# Homo sapiens SLC4A1 (Band 3 anion transport protein) (entries 1 to 154 of 309)

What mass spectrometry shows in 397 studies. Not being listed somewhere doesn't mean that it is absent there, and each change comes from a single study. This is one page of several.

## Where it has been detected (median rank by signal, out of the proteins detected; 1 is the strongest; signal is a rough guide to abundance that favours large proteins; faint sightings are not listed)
• infected red blood cells (Plasmodium falciparum with Homo sapiens)  rank 3 of 1900 (1 study)
• temporal artery  rank 8 of 4200 (1 study)
• bone marrow reticulocytes  rank 6 of 1700 (1 study)
• reticulocytes  rank 6 of 1200 (1 study)
• skull bone marrow  rank 15 of 4300 (1 study)
• occipital artery  rank 15 of 4200 (1 study)
• skull  rank 20 of 4200 (2 studies, 14 to 27)
• red blood cells  rank 7 of 490 (9 studies, middle half 7 to 8)
• pelvis bone marrow  rank 25 of 5500 (1 study)
• vertebra bone marrow  rank 33 of 5400 (1 study)
• pelvis  rank 37 of 5400 (1 study)
• cerebral thrombus  rank 12 of 530 (1 study)
• vertebra  rank 44 of 5700 (1 study)
• blood  rank 19 of 950 (3 studies, 1 to 64)
• thrombus  rank 26 of 1800 (2 studies, 14 to 39)
• jaw bone  rank 12 of 190 (1 study)
• cerebral arteries  rank 19 of 430 (1 study)
• intervertebral disc  rank 45 of 1400 (1 study)
• mural thrombus  rank 51 of 1700 (1 study)
• meninges  rank 71 of 2800 (2 studies, 34 to 110)
• lymph node perfusate  rank 53 of 1500 (1 study)
• adrenal medulla  rank 79 of 2400 (1 study)
• intervertebral disc (Homo sapiens with Mycobacterium tuberculosis)  rank 62 of 1400 (1 study)
• anterior lens capsule  rank 130 of 5500 (1 study)
• brain capillary  rank 38 of 390 (1 study)
• leukocytes  rank 58 of 880 (1 study)
• carotid atherosclerotic plaque  rank 130 of 3000 (2 studies, 110 to 150)
• gingival crevicular fluid (Homo sapiens with microbial community)  rank 120 of 2500 (1 study)
• peritoneum  rank 45 of 320 (1 study)
• subcutaneous adipose tissue  rank 140 of 3100 (4 studies, 96 to 180)
• pleura  rank 200 of 5500 (1 study)
• surgical drain fluid  rank 110 of 1700 (1 study)
• liver metastasis  rank 230 of 7000 (1 study)
• sural nerve  rank 95 of 920 (1 study)
• uterosacral ligament  rank 94 of 870 (1 study)
• abdominal aorta  rank 78 of 600 (1 study)
• drain fluid  rank 120 of 1500 (1 study)
• sonicate fluid  rank 150 of 1900 (2 studies, 46 to 240)
• craniopharyngioma  rank 210 of 3600 (1 study)
• peripheral nerve  rank 73 of 450 (1 study)
• adrenal gland  rank 280 of 6300 (3 studies, 85 to 500)
• medulloblastoma tumor  rank 320 of 8300 (1 study)
• metastatic pancreatic ductal adenocarcinoma tumor  rank 300 of 7000 (1 study)
• visceral adipose tissue  rank 180 of 2300 (3 studies, 180 to 260)
• bile  rank 180 of 2000 (2 studies, 130 to 230)
• wound fluid  rank 110 of 750 (1 study)
• lung tumor  rank 290 of 4700 (5 studies, 180 to 1500)
• lung  rank 230 of 3100 (11 studies, middle half 150 to 540)
• liver perfusate  rank 55 of 170 (1 study)
• type 2 skeletal muscle fibers  rank 180 of 1900 (1 study)
• peripheral blood AML blasts  rank 320 of 5500 (1 study)
• gingiva  rank 170 of 1400 (1 study)
• articular cartilage  rank 280 of 3800 (2 studies, 240 to 330)
• brain  rank 340 of 5100 (3 studies, 88 to 650)
• vertebral bone marrow  rank 140 of 760 (1 study)
• myocardium  rank 260 of 2800 (1 study)
• thoracic aorta  rank 410 of 6800 (1 study)
• medulloblastoma  rank 440 of 7700 (2 studies, 310 to 570)
• paraganglioma  rank 300 of 3500 (1 study)
• placental villi (Homo sapiens with Zika virus)  rank 290 of 3200 (1 study)
• meningioma  rank 220 of 1600 (2 studies, 170 to 260)
• alveoli  rank 200 of 1400 (1 study)
• placental villi  rank 310 of 3200 (1 study)
• glioblastoma  rank 260 of 2000 (4 studies, 54 to 380)
• olfactory mucosa  rank 340 of 3300 (1 study)
• breast  rank 280 of 2300 (6 studies, 99 to 910)
• lung fibroblasts on scaffold  rank 120 of 390 (1 study)
• epithelium overlying fibroblastic foci  rank 310 of 2500 (1 study)
• lung alveoli  rank 250 of 1700 (1 study)
• type 1 skeletal muscle fibers  rank 270 of 1900 (1 study)
• cardiac organoids  rank 500 of 6600 (1 study)
• mammary gland  rank 190 of 950 (1 study)
• skin  rank 310 of 2400 (12 studies, middle half 180 to 560)
• spleen  rank 360 of 3200 (1 study)
• melanoma  rank 510 of 6100 (2 studies, 480 to 530)
• kidney tubulointerstitium  rank 550 of 6800 (1 study)
• bronchoalveolar lavage fluid  rank 390 of 3200 (2 studies, 140 to 630)
• vertebral bone  rank 130 of 360 (1 study)
• thyroid gland  rank 460 of 4000 (3 studies, 230 to 720)
• aortic valve  rank 460 of 3800 (1 study)
• intestine  rank 360 of 2400 (2 studies, 160 to 570)
• high-grade glioma  rank 440 of 3500 (2 studies)
• lung adenocarcinoma  rank 520 of 4800 (2 studies, 330 to 720)
• synovial membrane  rank 630 of 7000 (1 study)
• nasal mucosa  rank 390 of 2400 (2 studies, 210 to 580)
• placenta  rank 360 of 2000 (2 studies, 180 to 530)
• decidua  rank 350 of 1900 (1 study)
• CD8+ T cell clones  rank 430 of 2800 (1 study)
• peripheral blood leukemia cells  rank 620 of 5600 (3 studies, 380 to 990)
• trigeminal ganglion  rank 400 of 2300 (1 study)
• rectal cancer  rank 570 of 4000 (1 study)
• skeletal muscle  rank 420 of 2100 (16 studies, middle half 230 to 620)
• thyroid  rank 410 of 1900 (3 studies, 240 to 970)
• vestibular schwannoma  rank 220 of 530 (1 study)
• carotid artery  rank 440 of 2200 (1 study)
• colon submucosa/wall  rank 520 of 3000 (1 study)
• seminal vesicle  rank 400 of 1800 (1 study)
• glomerulus  rank 410 of 1800 (5 studies, 330 to 460)
• heart  rank 640 of 4200 (3 studies, 600 to 2000)
• head and neck squamous cell carcinoma tumor  rank 950 of 9200 (1 study)
• imBMEP-A cells  rank 580 of 3500 (1 study)
• bile duct  rank 520 of 2800 (2 studies, 480 to 560)
• glomeruli  rank 350 of 1200 (4 studies, 260 to 680)
• kidney perfusate  rank 190 of 310 (1 study)
• liver  rank 720 of 4700 (20 studies, middle half 500 to 1600)
• colon  rank 700 of 4400 (7 studies, 420 to 2400)
• colon mucosa  rank 650 of 3700 (4 studies, 400 to 920)
• blood plasma  rank 330 of 930 (5 studies, 140 to 550)
• dermis  rank 520 of 2300 (3 studies, 77 to 640)
• platelets  rank 630 of 3300 (6 studies, 360 to 1700)
• muscle-tendon tissue  rank 600 of 3000 (1 study)
• skeletal muscle interstitial fluid  rank 220 of 380 (1 study)
• gingival crevicular fluid  rank 330 of 880 (1 study)
• iris  rank 590 of 2800 (1 study)
• left atrium  rank 830 of 5300 (1 study)
• mitral valve  rank 500 of 1900 (2 studies, 430 to 580)
• jejunal mucosa  rank 940 of 6400 (1 study)
• metastatic tumor  rank 540 of 2100 (1 study)
• kidney  rank 650 of 3000 (9 studies, middle half 550 to 1400)
• blood platelets  rank 700 of 3200 (3 studies, 590 to 990)
• cerebellar cortex  rank 350 of 790 (1 study)
• Burkitt lymphoma tumor  rank 860 of 4900 (1 study)
• premotor cortex  rank 760 of 3700 (1 study)
• esophagus  rank 740 of 3400 (5 studies, 480 to 990)
• AML blasts  rank 910 of 5000 (1 study)
• colorectal tumor  rank 820 of 4000 (5 studies, 650 to 1500)
• cerebellum  rank 770 of 3500 (4 studies, 510 to 1300)
• urinary bladder  rank 720 of 3100 (2 studies, 600 to 840)
• kidney tubules  rank 920 of 5000 (1 study)
• blood serum  rank 270 of 400 (1 study)
• oral squamous cell carcinoma  rank 960 of 4600 (1 study)
• cerebrospinal fluid  rank 430 of 910 (4 studies, 240 to 590)
• anus  rank 760 of 2600 (1 study)
• soleus muscle  rank 1000 of 4700 (2 studies, 340 to 1700)
• infrarenal aorta  rank 740 of 2300 (1 study)
• aqueous humor  rank 420 of 740 (2 studies, 390 to 450)
• fibroblastic foci  rank 810 of 2700 (1 study)
• substantia nigra  rank 1100 of 5000 (2 studies, 990 to 1300)
• chorionic villi  rank 540 of 1100 (2 studies, 460 to 610)
• melanoma tumor  rank 850 of 2700 (1 study)
• ileum  rank 980 of 3500 (1 study)
• esophageal epithelium  rank 840 of 2500 (1 study)
• skeletal muscle fibers  rank 810 of 2300 (6 studies, 360 to 1100)
• bone marrow plasma cells  rank 1200 of 4900 (2 studies, 930 to 1500)
• tonsil  rank 1100 of 3600 (2 studies, 350 to 1800)
• pancreas  rank 920 of 2600 (5 studies, 730 to 2500)
• ovarian tumor  rank 1600 of 7300 (3 studies, 680 to 1800)
• dental pulp  rank 540 of 870 (1 study)
• glioblastoma tumor  rank 1000 of 3100 (1 study)
• left atrial appendage  rank 880 of 2200 (1 study)
• ovarian carcinoma  rank 1300 of 4400 (1 study)
• femoral artery  rank 1200 of 3600 (1 study)
• right atrium  rank 1400 of 5200 (2 studies, 1200 to 1600)
• saliva  rank 570 of 860 (2 studies, 350 to 780)